# Hesperetin 5-O-glucoside

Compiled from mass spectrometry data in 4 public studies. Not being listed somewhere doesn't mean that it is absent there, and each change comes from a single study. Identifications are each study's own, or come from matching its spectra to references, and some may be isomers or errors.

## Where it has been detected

- fruit (Eriobotrya japonica) [1 study]
- flag leaf (Oryza sativa) [1 study]
- leaf (Oryza sativa) [1 study]
- fruit (Prunus armeniaca) [1 study]